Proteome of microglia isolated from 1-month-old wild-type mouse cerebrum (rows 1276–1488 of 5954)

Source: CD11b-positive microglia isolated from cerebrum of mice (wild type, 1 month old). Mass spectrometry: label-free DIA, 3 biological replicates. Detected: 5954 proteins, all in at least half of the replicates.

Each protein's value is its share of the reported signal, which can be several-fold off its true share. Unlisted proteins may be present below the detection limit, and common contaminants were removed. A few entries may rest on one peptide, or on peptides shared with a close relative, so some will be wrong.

Symbol,Description,Share (%)
Dock4,Dedicator of cytokinesis protein 4,0.012
Atp6v1h,V-type proton ATPase subunit H,0.012
Kras,GTPase KRas,0.012
Rab4b,Ras-related protein Rab-4B,0.012
Specc1,Cytospin-B,0.012
Tmed5,Transmembrane emp24 domain-containing protein 5,0.012
Ralb,Ras-related protein Ral-B,0.012
Kars1,Lysine--tRNA ligase,0.012
Bcap31,B-cell receptor-associated protein 31,0.012
Bphl,Serine hydrolase BPHL,0.012
Sec11a,Signal peptidase complex catalytic subunit SEC11A,0.012
Endod1,Endonuclease domain-containing 1 protein,0.012
Hs1bp3,HCLS1-binding protein 3,0.012
Snap23,Synaptosomal-associated protein 23,0.012
P01803,Ig heavy chain V region AMPC1,0.012
Ndufa2,NADH dehydrogenase [ubiquinone] 1 alpha subcomplex subunit 2,0.012
Akr7a2,Aflatoxin B1 aldehyde reductase member 2,0.012
Gpd2,"Glycerol-3-phosphate dehydrogenase, mitochondrial",0.012
Mat2a,S-adenosylmethionine synthase isoform type-2,0.012
Vps16,Vacuolar protein sorting-associated protein 16 homolog,0.012
Sf3b3,Splicing factor 3B subunit 3,0.012
Apoe,Apolipoprotein E,0.012
Gart,Trifunctional purine biosynthetic protein adenosine-3,0.012
Tomm34,Mitochondrial import receptor subunit TOM34,0.012
Naxd,ATP-dependent (S)-NAD(P)H-hydrate dehydratase,0.012
Acsl5,Long-chain-fatty-acid--CoA ligase 5,0.012
Tubb1,Tubulin beta-1 chain,0.012
Uchl1,Ubiquitin carboxyl-terminal hydrolase isozyme L1,0.012
Sirpa,Tyrosine-protein phosphatase non-receptor type substrate 1,0.012
Pttg1ip,Pituitary tumor-transforming gene 1 protein-interacting protein,0.012
Ndufa8,NADH dehydrogenase [ubiquinone] 1 alpha subcomplex subunit 8,0.012
Pcyox1,Prenylcysteine oxidase 1,0.012
Gps1,COP9 signalosome complex subunit 1,0.012
Mpdu1,Mannose-P-dolichol utilization defect 1 protein,0.012
Ireb2,Iron-responsive element-binding protein 2,0.012
Lrch1,Leucine-rich repeat and calponin homology domain-containing protein 1,0.012
Paip1,Polyadenylate-binding protein-interacting protein 1,0.012
Abat,"4-aminobutyrate aminotransferase, mitochondrial",0.012
Card9,Caspase recruitment domain-containing protein 9,0.012
Septin11,Septin-11,0.012
Pik3ap1,Phosphoinositide 3-kinase adapter protein 1,0.012
Naa15,"N-alpha-acetyltransferase 15, NatA auxiliary subunit",0.012
Ech1,"Delta(3,5)-Delta(2,4)-dienoyl-CoA isomerase, mitochondrial",0.012
Atg3,Ubiquitin-like-conjugating enzyme ATG3,0.012
Cstb,Cystatin-B,0.012
As3mt,Arsenite methyltransferase,0.012
Rpl27,Large ribosomal subunit protein eL27,0.012
Hibadh,"3-hydroxyisobutyrate dehydrogenase, mitochondrial",0.012
Crkl,Crk-like protein,0.012
Lmnb1,Lamin-B1,0.012
Arl8b,ADP-ribosylation factor-like protein 8B,0.012
Agpat3,1-acyl-sn-glycerol-3-phosphate acyltransferase gamma,0.012
Rab8b,Ras-related protein Rab-8B,0.012
Psmd4,26S proteasome non-ATPase regulatory subunit 4,0.012
Srp68,Signal recognition particle subunit SRP68,0.012
Acad8,"Isobutyryl-CoA dehydrogenase, mitochondrial",0.012
Commd9,COMM domain-containing protein 9,0.012
Ndufb3,NADH dehydrogenase [ubiquinone] 1 beta subcomplex subunit 3,0.012
Cyb5r3,NADH-cytochrome b5 reductase 3,0.012
Ppp3r1,Calcineurin subunit B type 1,0.012
Dctn1,Dynactin subunit 1,0.012
U2af1,Splicing factor U2AF 35 kDa subunit,0.012
Eif2s3x,"Eukaryotic translation initiation factor 2 subunit 3, X-linked",0.012
Sash3,SAM and SH3 domain-containing protein 3,0.012
Pon3,Serum paraoxonase/lactonase 3,0.012
Ndufv2,"NADH dehydrogenase [ubiquinone] flavoprotein 2, mitochondrial",0.012
Paox,Peroxisomal N(1)-acetyl-spermine/spermidine oxidase,0.012
Prkca,Protein kinase C alpha type,0.011
Ankfy1,Rabankyrin-5,0.011
Syt1,Synaptotagmin-1,0.011
Atp6v1f,V-type proton ATPase subunit F,0.011
Abl1,Tyrosine-protein kinase ABL1,0.011
Gak,Cyclin-G-associated kinase,0.011
Bcat2,"Branched-chain-amino-acid aminotransferase, mitochondrial",0.011
Pip4p1,"Type 1 phosphatidylinositol 4,5-bisphosphate 4-phosphatase",0.011
Gnao1,Guanine nucleotide-binding protein G(o) subunit alpha,0.011
Mpp1,55 kDa erythrocyte membrane protein,0.011
Gcn1,Stalled ribosome sensor GCN1,0.011
Srrt,Serrate RNA effector molecule homolog,0.011
Zyx,Zyxin,0.011
Mpc2,Mitochondrial pyruvate carrier 2,0.011
Mapk14,Mitogen-activated protein kinase 14,0.011
Gatd3,"Glutamine amidotransferase-like class 1 domain-containing protein 3, mitochondrial",0.011
Hmgcl,"Hydroxymethylglutaryl-CoA lyase, mitochondrial",0.011
Myg1,MYG1 exonuclease,0.011
Uso1,General vesicular transport factor p115,0.011
Dglucy,"D-glutamate cyclase, mitochondrial",0.011
Eno2,Gamma-enolase,0.011
Pygm,"Glycogen phosphorylase, muscle form",0.011
Pdcd6,Programmed cell death protein 6,0.011
Tmem258,Dolichyl-diphosphooligosaccharide--protein glycosyltransferase subunit TMEM258,0.011
Eif3i,Eukaryotic translation initiation factor 3 subunit I,0.011
Srsf6,Serine/arginine-rich splicing factor 6,0.011
Kifap3,Kinesin-associated protein 3,0.011
Tom1,Target of Myb1 membrane trafficking protein,0.011
Ethe1,"Persulfide dioxygenase ETHE1, mitochondrial",0.011
Brox,BRO1 domain-containing protein BROX,0.011
Dnajc3,DnaJ homolog subfamily C member 3,0.011
Pdlim5,PDZ and LIM domain protein 5,0.011
Lsm4,U6 snRNA-associated Sm-like protein LSm4,0.011
Lamtor1,Ragulator complex protein LAMTOR1,0.011
Trappc5,Trafficking protein particle complex subunit 5,0.011
Smarcc2,SWI/SNF complex subunit SMARCC2,0.011
Epn1,Epsin-1,0.011
Plaa,Phospholipase A-2-activating protein,0.011
Itpa,Inosine triphosphate pyrophosphatase,0.011
Gm2a,Ganglioside GM2 activator,0.011
Psmd2,26S proteasome non-ATPase regulatory subunit 2,0.011
Nipsnap2,Protein NipSnap homolog 2,0.011
Cd81,CD81 antigen,0.011
Nmral1,NmrA-like family domain-containing protein 1,0.011
Cryz,Quinone oxidoreductase,0.011
Uqcrq,Cytochrome b-c1 complex subunit 8,0.011
Npc1,NPC intracellular cholesterol transporter 1,0.011
Pycr3,Pyrroline-5-carboxylate reductase 3,0.011
Hcfc1,Host cell factor 1,0.011
Tm9sf2,Transmembrane 9 superfamily member 2,0.011
Rela,Transcription factor p65,0.011
Jak3,Tyrosine-protein kinase JAK3,0.011
Pccb,"Propionyl-CoA carboxylase beta chain, mitochondrial",0.011
Mrpl12,Large ribosomal subunit protein bL12m,0.011
C1qa,Complement C1q subcomponent subunit A,0.011
Tial1,Nucleolysin TIAR,0.011
Lrrk1,Leucine-rich repeat serine/threonine-protein kinase 1,0.011
Gucy1b1,Guanylate cyclase soluble subunit beta-1,0.011
Comtd1,Catechol O-methyltransferase domain-containing protein 1,0.011
Pfdn6,Prefoldin subunit 6,0.011
Nit1,Deaminated glutathione amidase,0.011
Apmap,Adipocyte plasma membrane-associated protein,0.011
Cdipt,CDP-diacylglycerol--inositol 3-phosphatidyltransferase,0.011
Mical1,[F-actin]-monooxygenase MICAL1,0.011
Klc4,Kinesin light chain 4,0.011
Fn3krp,Ketosamine-3-kinase,0.011
Lrrc47,Leucine-rich repeat-containing protein 47,0.011
Plpbp,Pyridoxal phosphate homeostasis protein,0.011
Pacs1,Phosphofurin acidic cluster sorting protein 1,0.011
Ap3m1,AP-3 complex subunit mu-1,0.011
Ide,Insulin-degrading enzyme,0.011
Decr1,"2,4-dienoyl-CoA reductase [(3E)-enoyl-CoA-producing], mitochondrial",0.011
Fabp5,Fatty acid-binding protein 5,0.011
Eif4a2,Eukaryotic initiation factor 4A-II,0.011
Ptbp3,Polypyrimidine tract-binding protein 3,0.011
Cd84,SLAM family member 5,0.011
Lsm3,U6 snRNA-associated Sm-like protein LSm3,0.011
Sf3a1,Splicing factor 3A subunit 1,0.011
Impdh2,Inosine-5'-monophosphate dehydrogenase 2,0.011
Capg,Macrophage-capping protein,0.011
Vps33a,Vacuolar protein sorting-associated protein 33A,0.011
Ppp2r5c,Serine/threonine-protein phosphatase 2A 56 kDa regulatory subunit gamma isoform,0.011
Glb1,Beta-galactosidase,0.011
Bdh1,"D-beta-hydroxybutyrate dehydrogenase, mitochondrial",0.011
Rangap1,Ran GTPase-activating protein 1,0.011
Cadm4,Cell adhesion molecule 4,0.011
Rcsd1,CapZ-interacting protein,0.011
Cyb5b,Cytochrome b5 type B,0.011
Akr1b8,Aldose reductase-related protein 2,0.011
Cr1l,Complement component receptor 1-like protein,0.011
Rida,2-iminobutanoate/2-iminopropanoate deaminase,0.011
Prkar2a,cAMP-dependent protein kinase type II-alpha regulatory subunit,0.011
Man2b1,Lysosomal alpha-mannosidase,0.011
Nomo1,BOS complex subunit NOMO1,0.011
Dab2,Disabled homolog 2,0.011
Ctsc,Dipeptidyl peptidase 1,0.011
Tacc1,Transforming acidic coiled-coil-containing protein 1,0.011
Matr3,Matrin-3,0.011
Ipo9,Importin-9,0.011
Cmas,N-acylneuraminate cytidylyltransferase,0.01
Abce1,ATP-binding cassette sub-family E member 1,0.01
Upf1,Regulator of nonsense transcripts 1,0.01
Ndufs8,"NADH dehydrogenase [ubiquinone] iron-sulfur protein 8, mitochondrial",0.01
Cpsf6,Cleavage and polyadenylation specificity factor subunit 6,0.01
Commd3,COMM domain-containing protein 3,0.01
Dok1,Docking protein 1,0.01
Eif4e,Eukaryotic translation initiation factor 4E,0.01
Tbcb,Tubulin-folding cofactor B,0.01
Pde3b,"cGMP-inhibited 3',5'-cyclic phosphodiesterase 3B",0.01
Afg2a,ATPase family gene 2 protein homolog A,0.01
Eftud2,116 kDa U5 small nuclear ribonucleoprotein component,0.01
Arpp19,cAMP-regulated phosphoprotein 19,0.01
Ddi2,Protein DDI1 homolog 2,0.01
Prx,Periaxin,0.01
Pgam2,Phosphoglycerate mutase 2,0.01
Apoa1,Apolipoprotein A-I,0.01
Klc1,Kinesin light chain 1,0.01
Iars2,"Isoleucine--tRNA ligase, mitochondrial",0.01
Rab32,Ras-related protein Rab-32,0.01
Eif6,Eukaryotic translation initiation factor 6,0.01
Capns1,Calpain small subunit 1,0.01
Exoc1,Exocyst complex component 1,0.01
Nhlrc2,NHL repeat-containing protein 2,0.01
Enoph1,Enolase-phosphatase E1,0.01
Lzic,Protein LZIC,0.01
Trmt112,Multifunctional methyltransferase subunit TRM112-like protein,0.01
Lsm2,U6 snRNA-associated Sm-like protein LSm2,0.01
Fam91a1,Protein FAM91A1,0.01
Tbc1d5,TBC1 domain family member 5,0.01
Lsm8,U6 snRNA-associated Sm-like protein LSm8,0.01
Tomm40,Mitochondrial import receptor subunit TOM40 homolog,0.01
Sart3,"Spliceosome associated factor 3, U4/U6 recycling protein",0.01
Lrpprc,"Leucine-rich PPR motif-containing protein, mitochondrial",0.01
Sec62,Translocation protein SEC62,0.01
Hm13,Signal peptide peptidase,0.01
Cnrip1,CB1 cannabinoid receptor-interacting protein 1,0.01
Ccdc90b,"Coiled-coil domain-containing protein 90B, mitochondrial",0.01
Sptan1,"Spectrin alpha chain, non-erythrocytic 1",0.01
Lars1,"Leucine--tRNA ligase, cytoplasmic",0.01
Crk,Adapter molecule crk,0.01
Gsr,"Glutathione reductase, mitochondrial",0.01
Plbd2,Putative phospholipase B-like 2,0.01
Pdk1,"[Pyruvate dehydrogenase (acetyl-transferring)] kinase isozyme 1, mitochondrial",0.01
Cops8,COP9 signalosome complex subunit 8,0.01
Prkce,Protein kinase C epsilon type,0.01
Acp2,Lysosomal acid phosphatase,0.01